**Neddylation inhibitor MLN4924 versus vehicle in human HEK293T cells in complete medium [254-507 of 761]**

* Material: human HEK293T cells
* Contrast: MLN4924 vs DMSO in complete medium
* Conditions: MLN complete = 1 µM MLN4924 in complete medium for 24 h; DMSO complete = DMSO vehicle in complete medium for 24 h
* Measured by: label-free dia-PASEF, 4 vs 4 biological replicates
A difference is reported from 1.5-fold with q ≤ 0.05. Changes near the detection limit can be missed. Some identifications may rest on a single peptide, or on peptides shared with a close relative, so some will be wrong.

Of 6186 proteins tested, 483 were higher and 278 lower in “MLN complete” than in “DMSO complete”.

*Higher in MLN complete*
BUB1 (Mitotic checkpoint serine/threonine-protein kinase BUB1): 2.4×, 4/4 agree; ARL6IP1 (ADP-ribosylation factor-like protein 6-interacting protein 1): 2.4×, 4/4 agree; MAPK8IP1 (C-Jun-amino-terminal kinase-interacting protein 1): 2.4×, 4/4 agree; RUNDC1 (RUN domain-containing protein 1): 2.4×, 4/4 agree; CKAP2 (Cytoskeleton-associated protein 2): 2.4×, 4/4 agree; SMARCB1 (SWI/SNF-related matrix-associated actin-dependent regulator of chromatin subfamily B member 1): 2.4×, 4/4 agree; BUD23 (18S rRNA (guanine-N(7))-methyltransferase): 2.4×, 4/4 agree; E2F6 (Transcription factor E2F6): 2.4×, 4/4 agree; CCNA2 (Cyclin-A2): 2.4×, 4/4 agree; STX17 (Syntaxin-17): 2.4×, 4/4 agree; TJAP1 (Tight junction-associated protein 1): 2.4×, 4/4 agree; MCM7 (DNA replication licensing factor MCM7): 2.4×, 4/4 agree; POTEB/POTEB2/POTEA/… (POTE ankyrin domain family member B): 2.3×, 4/4 agree; UBE2R2 (Ubiquitin-conjugating enzyme E2 R2): 2.3×, 4/4 agree; SOX13 (Transcription factor SOX-13): 2.3×, 4/4 agree.
IFFO1 (Non-homologous end joining factor IFFO1): 2.3×, 4/4 agree; REST (RE1-silencing transcription factor): 2.3×, 4/4 agree; ATF3 (Cyclic AMP-dependent transcription factor ATF-3): 2.3×, 4/4 agree; NKX2-5 (Homeobox protein Nkx-2.5): 2.3×, 4/4 agree; ANKZF1 (tRNA endonuclease ANKZF1): 2.3×, 3/3 agree; HMMR (Hyaluronan mediated motility receptor): 2.3×, 4/4 agree; BRD2 (Bromodomain-containing protein 2): 2.3×, 4/4 agree; UBXN2A (UBX domain-containing protein 2A): 2.3×, 4/4 agree; GMNN (Geminin): 2.3×, 4/4 agree; MXI1 (Max-interacting protein 1): 2.3×, 4/4 agree; CCDC71 (Coiled-coil domain-containing protein 71): 2.2×, 4/4 agree; SMARCD1 (SWI/SNF-related matrix-associated actin-dependent regulator of chromatin subfamily D member 1): 2.2×, 4/4 agree; SGO2 (Shugoshin 2): 2.2×, 4/4 agree; EI24 (Etoposide-induced protein 2.4 homolog): 2.2×, 4/4 agree; SOX7 (Transcription factor SOX-7): 2.2×, 4/4 agree.
NUP133 (Nuclear pore complex protein Nup133): 2.2×, 4/4 agree; CCSAP (Centriole, cilia and spindle-associated protein): 2.2×, 4/4 agree; NCKAP5L (Nck-associated protein 5-like): 2.2×, 4/4 agree; RALY (RNA-binding protein Raly): 2.2×, 4/4 agree; RHOB (Rho-related GTP-binding protein RhoB): 2.2×, 4/4 agree; SMARCD2 (SWI/SNF-related matrix-associated actin-dependent regulator of chromatin subfamily D member 2): 2.2×, 4/4 agree; SCAND1 (SCAN domain-containing protein 1): 2.2×, 4/4 agree; MIER3 (Mesoderm induction early response protein 3): 2.2×, 4/4 agree; MIS18A (Protein Mis18-alpha): 2.2×, 4/4 agree; ESCO2 (N-acetyltransferase ESCO2): 2.2×, 4/4 agree; EEIG2 (EEIG family member 2): 2.2×, 4/4 agree; JUN (Transcription factor Jun): 2.2×, 4/4 agree; RAD21 (Double-strand-break repair protein rad21 homolog): 2.2×, 4/4 agree; TSPYL2 (Testis-specific Y-encoded-like protein 2): 2.2×, 4/4 agree; PPTC7 (Protein phosphatase PTC7 homolog): 2.2×, 4/4 agree.
NUF2 (Kinetochore protein Nuf2): 2.2×, 4/4 agree; PRKAR1A (cAMP-dependent protein kinase type I-alpha regulatory subunit): 2.2×, 4/4 agree; RPGRIP1L (Protein fantom): 2.2×, 4/4 agree; RBM48 (RNA-binding protein 48): 2.2×, 4/4 agree; TTLL4 (Tubulin monoglutamylase TTLL4): 2.2×, 4/4 agree; PPWD1 (Peptidylprolyl isomerase domain and WD repeat-containing protein 1): 2.2×, 4/4 agree; SMARCC1 (SWI/SNF complex subunit SMARCC1): 2.2×, 4/4 agree; SMARCE1 (SWI/SNF-related matrix-associated actin-dependent regulator of chromatin subfamily E member 1): 2.2×, 4/4 agree; SIN3B (Paired amphipathic helix protein Sin3b): 2.2×, 4/4 agree; KIF20B (Kinesin-like protein KIF20B): 2.2×, 4/4 agree; C19orf47 (Uncharacterized protein C19orf47): 2.2×, 4/4 agree; ARHGAP19 (Rho GTPase-activating protein 19): 2.2×, 4/4 agree; KRT18 (Keratin, type I cytoskeletal 18): 2.2×, 4/4 agree; ID1 (DNA-binding protein inhibitor ID-1): 2.2×, 3/3 agree; WDR76 (WD repeat-containing protein 76): 2.2×, 4/4 agree.
PPRC1 (Peroxisome proliferator-activated receptor gamma coactivator-related protein 1): 2.2×, 4/4 agree; MTSS2 (Protein MTSS 2): 2.1×, 4/4 agree; ZC3HC1 (Zinc finger C3HC-type protein 1): 2.1×, 4/4 agree; BUB1B (Mitotic checkpoint serine/threonine-protein kinase BUB1 beta): 2.1×, 4/4 agree; CENPK (Centromere protein K): 2.1×, 4/4 agree; SLC4A2 (Anion exchange protein 2): 2.1×, 4/4 agree; PPP1R35 (Protein phosphatase 1 regulatory subunit 35): 2.1×, 4/4 agree; CCNH (Cyclin-H): 2.1×, 4/4 agree; USP11 (Ubiquitin carboxyl-terminal hydrolase 11): 2.1×, 4/4 agree; AXIN1 (Axin-1): 2.1×, 4/4 agree; STXBP3 (Syntaxin-binding protein 3): 2.1×, 4/4 agree; NEO1 (Neogenin): 2.1×, 4/4 agree; TRIM11 (E3 ubiquitin-protein ligase TRIM11): 2.1×, 4/4 agree; CCNB2 (G2/mitotic-specific cyclin-B2): 2.1×, 4/4 agree; TAF1 (Transcription initiation factor TFIID subunit 1): 2.1×, 4/4 agree.
NOSIP (Nitric oxide synthase-interacting protein): 2.1×, 4/4 agree; UBE2S (Ubiquitin-conjugating enzyme E2 S): 2.1×, 4/4 agree; CASP2 (Caspase-2): 2.1×, 4/4 agree; CKAP2L (Cytoskeleton-associated protein 2-like): 2.1×, 4/4 agree; BIRC5 (Baculoviral IAP repeat-containing protein 5): 2.1×, 4/4 agree; PPP4C (Serine/threonine-protein phosphatase 4 catalytic subunit): 2.1×, 4/4 agree; RAB11B (Ras-related protein Rab-11B): 2.1×, 4/4 agree; CDO1 (Cysteine dioxygenase type 1): 2.1×, 4/4 agree; NUP88 (Nuclear pore complex protein Nup88): 2.1×, 4/4 agree; CENATAC (Centrosomal AT-AC splicing factor): 2.1×, 4/4 agree; CDCA5 (Sororin): 2.1×, 4/4 agree; SNX11 (Sorting nexin-11): 2×, 4/4 agree; WDR43 (WD repeat-containing protein 43): 2×, 4/4 agree; FAM219A (Protein FAM219A): 2×, 4/4 agree; LMTK2 (Serine/threonine-protein kinase LMTK2): 2×, 4/4 agree.
MAST2 (Microtubule-associated serine/threonine-protein kinase 2): 2×, 4/4 agree; SPDL1 (Protein Spindly): 2×, 4/4 agree; RACGAP1 (Rac GTPase-activating protein 1): 2×, 4/4 agree; ZNF275 (Zinc finger protein 275): 2×, 4/4 agree; RMDN3 (Regulator of microtubule dynamics protein 3): 2×, 4/4 agree; TICRR (Treslin): 2×, 4/4 agree; KRBA1 (Protein KRBA1): 2×, 4/4 agree; UTP11 (Probable U3 small nucleolar RNA-associated protein 11): 2×, 4/4 agree; DVL3 (Segment polarity protein dishevelled homolog DVL-3): 2×, 4/4 agree; TADA2B (Transcriptional adapter 2-beta): 2×, 4/4 agree; KPNA2 (Importin subunit alpha-1): 2×, 4/4 agree; RRP9 (U3 small nucleolar RNA-interacting protein 2): 2×, 4/4 agree; PPIG (Peptidyl-prolyl cis-trans isomerase G): 2×, 4/4 agree; PIBF1 (Progesterone-induced-blocking factor 1): 2×, 4/4 agree; KIF23 (Kinesin-like protein KIF23): 2×, 4/4 agree.
DDI1 (Protein DDI1 homolog 1): 2×, 4/4 agree; DCAF1 (DDB1- and CUL4-associated factor 1): 2×, 4/4 agree; SGO1 (Shugoshin 1): 2×, 4/4 agree; KIF2C (Kinesin-like protein KIF2C): 2×, 4/4 agree; NUFIP1 (FMR1-interacting protein NUFIP1): 2×, 4/4 agree; TOP2A (DNA topoisomerase 2-alpha): 2×, 4/4 agree; INTS3 (Integrator complex subunit 3): 2×, 4/4 agree; SMARCA4 (SWI/SNF-related matrix-associated actin-dependent regulator of chromatin subfamily A member 4): 2×, 4/4 agree; ZXDC (Zinc finger protein ZXDC): 2×, 4/4 agree; NKAP (NF-kappa-B-activating protein): 2×, 4/4 agree; KIF11 (Kinesin-like protein KIF11): 2×, 4/4 agree; AUP1 (Lipid droplet-regulating VLDL assembly factor AUP1): 1.9×, 4/4 agree; ZBTB11 (Zinc finger and BTB domain-containing protein 11): 1.9×, 4/4 agree; COX6C (Cytochrome c oxidase subunit 6C): 1.9×, 4/4 agree; FAM133B (Protein FAM133B): 1.9×, 4/4 agree.
ZNHIT3 (Zinc finger HIT domain-containing protein 3): 1.9×, 4/4 agree; LMNB2 (Lamin-B2): 1.9×, 4/4 agree; HNRNPH3 (Heterogeneous nuclear ribonucleoprotein H3): 1.9×, 4/4 agree; GPSM2 (G-protein-signaling modulator 2): 1.9×, 4/4 agree; CLCN7 (H(+)/Cl(-) exchange transporter 7): 1.9×, 4/4 agree; KDM2A (Lysine-specific demethylase 2A): 1.9×, 4/4 agree; BNIP3 (BCL2/adenovirus E1B 19 kDa protein-interacting protein 3): 1.9×, 4/4 agree.

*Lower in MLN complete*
FAM117A (Protein FAM117A): 1.7×, 4/4 agree; TPPP3 (Tubulin polymerization-promoting protein family member 3): 1.7×, 4/4 agree; EXOSC6 (Exosome complex component MTR3): 1.7×, 4/4 agree; HIBADH (3-hydroxyisobutyrate dehydrogenase, mitochondrial): 1.7×, 4/4 agree; UVRAG (UV radiation resistance-associated gene protein): 1.7×, 4/4 agree; PYCR2 (Pyrroline-5-carboxylate reductase 2): 1.7×, 4/4 agree; NDUFAF8 (NADH dehydrogenase [ubiquinone] 1 alpha subcomplex assembly factor 8): 1.7×, 4/4 agree; PXK (PX domain-containing protein kinase-like protein): 1.7×, 4/4 agree; C1orf122 (Uncharacterized protein C1orf122): 1.7×, 4/4 agree; CRTC1 (CREB-regulated transcription coactivator 1): 1.7×, 4/4 agree; TIMM8A (Mitochondrial import inner membrane translocase subunit Tim8 A): 1.7×, 4/4 agree; C1orf174 (UPF0688 protein C1orf174): 1.7×, 4/4 agree; MRM3 (rRNA methyltransferase 3, mitochondrial): 1.7×, 4/4 agree; MRPL49 (Large ribosomal subunit protein mL49): 1.7×, 4/4 agree; ZC2HC1A (Zinc finger C2HC domain-containing protein 1A): 1.7×, 4/4 agree; SHMT2 (Serine hydroxymethyltransferase, mitochondrial): 1.7×, 4/4 agree; ZEB2 (Zinc finger E-box-binding homeobox 2): 1.7×, 4/4 agree; CADM4 (Cell adhesion molecule 4): 1.7×, 4/4 agree; PDHX (Pyruvate dehydrogenase protein X component, mitochondrial): 1.7×, 4/4 agree; MRPS22 (Small ribosomal subunit protein mS22): 1.7×, 4/4 agree; CSPG4 (Chondroitin sulfate proteoglycan 4): 1.7×, 4/4 agree; PITRM1 (Presequence protease, mitochondrial): 1.7×, 4/4 agree; MRPS18C (Small ribosomal subunit protein bS18m): 1.7×, 4/4 agree; GLS (Glutaminase kidney isoform, mitochondrial): 1.7×, 4/4 agree.
EPC1 (Enhancer of polycomb homolog 1): 1.7×, 4/4 agree; NFU1 (NFU1 iron-sulfur cluster scaffold homolog, mitochondrial): 1.7×, 4/4 agree; BOLA3 (BolA-like protein 3): 1.7×, 4/4 agree; FDX1 (Adrenodoxin, mitochondrial): 1.7×, 4/4 agree; SMARCA2 (SWI/SNF-related matrix-associated actin-dependent regulator of chromatin subfamily A member 2): 1.7×, 4/4 agree; MRPS18B (Small ribosomal subunit protein mS40): 1.7×, 4/4 agree; SDC2 (Syndecan-2): 1.7×, 4/4 agree; GET4 (Golgi to ER traffic protein 4 homolog): 1.7×, 4/4 agree; NEFM (Neurofilament medium polypeptide): 1.7×, 4/4 agree; MRPL14 (Large ribosomal subunit protein uL14m): 1.7×, 4/4 agree; NUCB1 (Nucleobindin-1): 1.7×, 4/4 agree; MRPS35 (Small ribosomal subunit protein mS35): 1.7×, 4/4 agree; FOXO3 (Forkhead box protein O3): 1.7×, 4/4 agree; WDR44 (WD repeat-containing protein 44): 1.7×, 4/4 agree; UQCRC2 (Cytochrome b-c1 complex subunit 2, mitochondrial): 1.7×, 4/4 agree; NHERF2 (Na(+)/H(+) exchange regulatory cofactor NHE-RF2): 1.7×, 4/4 agree; GPC4 (Glypican-4): 1.7×, 3/3 agree; SELENOM (Selenoprotein M): 1.7×, 4/4 agree; MRTFB (Myocardin-related transcription factor B): 1.7×, 4/4 agree; STOML2 (Stomatin-like protein 2, mitochondrial): 1.7×, 4/4 agree; BLOC1S5 (Biogenesis of lysosome-related organelles complex 1 subunit 5): 1.7×, 4/4 agree; C15orf40 (UPF0235 protein C15orf40): 1.7×, 4/4 agree; NES (Nestin): 1.7×, 4/4 agree; UQCRFS1 (Cytochrome b-c1 complex subunit Rieske, mitochondrial): 1.7×, 4/4 agree.
RPL39/RPL39P5 (Large ribosomal subunit protein eL39): 1.7×, 4/4 agree; PPP1R14A (Protein phosphatase 1 regulatory subunit 14A): 1.6×, 4/4 agree; RECQL4 (ATP-dependent DNA helicase Q4): 1.6×, 4/4 agree; WIPF1 (WAS/WASL-interacting protein family member 1): 1.6×, 4/4 agree; KLF12 (Krueppel-like factor 12): 1.6×, 4/4 agree; MRPL52 (Large ribosomal subunit protein mL52): 1.6×, 4/4 agree; PHACTR2 (Phosphatase and actin regulator 2): 1.6×, 4/4 agree; H1-0 (Histone H1.0): 1.6×, 4/4 agree; ARG2 (Arginase-2, mitochondrial): 1.6×, 4/4 agree; TRMT10C (tRNA methyltransferase 10 homolog C): 1.6×, 4/4 agree; ETFB (Electron transfer flavoprotein subunit beta): 1.6×, 4/4 agree; PDHA1 (Pyruvate dehydrogenase E1 component subunit alpha, somatic form, mitochondrial): 1.6×, 4/4 agree; FDX2 (Ferredoxin-2, mitochondrial): 1.6×, 4/4 agree; ZNF830 (Zinc finger protein 830): 1.6×, 4/4 agree; NDUFS6 (NADH dehydrogenase [ubiquinone] iron-sulfur protein 6, mitochondrial): 1.6×, 4/4 agree; GLRX5 (Glutaredoxin-related protein 5, mitochondrial): 1.6×, 4/4 agree; UNK (RING finger protein unkempt homolog): 1.6×, 4/4 agree; FXN (Frataxin, mitochondrial): 1.6×, 4/4 agree; ZNF768 (Zinc finger protein 768): 1.6×, 4/4 agree; SH3D19 (SH3 domain-containing protein 19): 1.6×, 4/4 agree; RANGRF (Ran guanine nucleotide release factor): 1.6×, 4/4 agree; NGLY1 (Peptide-N(4)-(N-acetyl-beta-glucosaminyl)asparagine amidase): 1.6×, 4/4 agree; DAP3 (Small ribosomal subunit protein mS29): 1.6×, 4/4 agree; LONP1 (Lon protease homolog, mitochondrial): 1.6×, 4/4 agree.
AVEN (Cell death regulator Aven): 1.6×, 4/4 agree; DLST (Dihydrolipoyllysine-residue succinyltransferase component of 2-oxoglutarate dehydrogenase complex, mitochondrial): 1.6×, 4/4 agree; ZNF428 (Zinc finger protein 428): 1.6×, 4/4 agree; FAM117B (Protein FAM117B): 1.6×, 4/4 agree; ZHX3 (Zinc fingers and homeoboxes protein 3): 1.6×, 4/4 agree; L1RE1 (LINE-1 retrotransposable element ORF1 protein): 1.6×, 4/4 agree; DTNA (Dystrobrevin alpha): 1.6×, 4/4 agree; WIPF3 (WAS/WASL-interacting protein family member 3): 1.6×, 4/4 agree; PBX1 (Pre-B-cell leukemia transcription factor 1): 1.6×, 4/4 agree; SOX5 (Transcription factor SOX-5): 1.6×, 4/4 agree; NFYA (Nuclear transcription factor Y subunit alpha): 1.6×, 4/4 agree; COA6 (Cytochrome c oxidase assembly factor 6 homolog): 1.6×, 4/4 agree; TIMM10 (Mitochondrial import inner membrane translocase subunit Tim10): 1.6×, 4/4 agree; TUSC1 (Tumor suppressor candidate gene 1 protein): 1.6×, 4/4 agree; ZNF185 (Zinc finger protein 185): 1.6×, 4/4 agree; ACYP2 (Acylphosphatase-2): 1.6×, 4/4 agree; ACADM (Medium-chain specific acyl-CoA dehydrogenase, mitochondrial): 1.6×, 4/4 agree; HOXB9 (Homeobox protein Hox-B9): 1.6×, 4/4 agree; AFF1 (AF4/FMR2 family member 1): 1.6×, 4/4 agree; PROCR (Endothelial protein C receptor): 1.6×, 4/4 agree; ATP5PF (ATP synthase peripheral stalk subunit F6, mitochondrial): 1.6×, 4/4 agree; SNCG (Gamma-synuclein): 1.6×, 4/4 agree; TIMM8B (Mitochondrial import inner membrane translocase subunit Tim8 B): 1.6×, 4/4 agree; ARID1B (AT-rich interactive domain-containing protein 1B): 1.6×, 4/4 agree.
JPH1 (Junctophilin-1): 1.6×, 4/4 agree; NRGN (Neurogranin): 1.6×, 4/4 agree; PRDM16 (Histone-lysine N-methyltransferase PRDM16): 1.6×, 4/4 agree; FBN2 (Fibrillin-2): 1.6×, 4/4 agree; ARPIN (Arpin): 1.6×, 4/4 agree; MAP7D3 (MAP7 domain-containing protein 3): 1.6×, 4/4 agree; DNLZ (DNL-type zinc finger protein): 1.6×, 4/4 agree; FLYWCH1 (FLYWCH-type zinc finger-containing protein 1): 1.6×, 4/4 agree; PJA2 (E3 ubiquitin-protein ligase Praja-2): 1.6×, 4/4 agree; C9orf40 (Uncharacterized protein C9orf40): 1.6×, 4/4 agree; ZNF688 (Zinc finger protein 688): 1.6×, 4/4 agree; ACBD7 (Acyl-CoA-binding domain-containing protein 7): 1.6×, 4/4 agree; C5orf24 (UPF0461 protein C5orf24): 1.6×, 4/4 agree; CAT (Catalase): 1.6×, 4/4 agree; LRP1 (Prolow-density lipoprotein receptor-related protein 1): 1.6×, 4/4 agree; MTFR1L (Mitochondrial fission regulator 1-like): 1.6×, 4/4 agree; KIF5A (Kinesin heavy chain isoform 5A): 1.6×, 4/4 agree; CUEDC1 (CUE domain-containing protein 1): 1.6×, 4/4 agree; IST1 (IST1 homolog): 1.6×, 4/4 agree; PBX2 (Pre-B-cell leukemia transcription factor 2): 1.5×, 4/4 agree; CDKN2AIPNL (CDKN2AIP N-terminal-like protein): 1.5×, 4/4 agree; TPPP (Tubulin polymerization-promoting protein): 1.5×, 4/4 agree; CYC1 (Cytochrome c1, heme protein, mitochondrial): 1.5×, 4/4 agree; ZNF280D (Zinc finger protein 280D): 1.5×, 4/4 agree.
ATP5F1D (ATP synthase F(1) complex subunit delta, mitochondrial): 1.5×, 4/4 agree; COX19 (Cytochrome c oxidase assembly protein COX19): 1.5×, 4/4 agree; MDC1 (Mediator of DNA damage checkpoint protein 1): 1.5×, 4/4 agree; ZHX2 (Zinc fingers and homeoboxes protein 2): 1.5×, 4/4 agree; FSAF1 (40S small subunit processome assembly factor 1): 1.5×, 4/4 agree; DCAF16 (DDB1- and CUL4-associated factor 16): 1.5×, 4/4 agree; TNS3 (Tensin-3): 1.5×, 4/4 agree.